== Drosophila melanogaster Mdr65 Multidrug resistance protein homolog 65 ==

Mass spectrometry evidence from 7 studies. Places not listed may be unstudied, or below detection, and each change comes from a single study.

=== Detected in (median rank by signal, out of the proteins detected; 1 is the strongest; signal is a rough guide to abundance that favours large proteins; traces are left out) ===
head [#700 of 4600 (4 studies, 240 to 1300)]
prepupa [#3900 of 6900 (1 study)]

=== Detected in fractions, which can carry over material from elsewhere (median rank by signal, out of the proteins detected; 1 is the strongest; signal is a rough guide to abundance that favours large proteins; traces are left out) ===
brain, mitochondria [#560 of 2000 (1 study)]

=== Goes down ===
salm knockdown vs wild type [indirect flight muscles of adult Drosophila melanogaster]: 2.7× (n=2)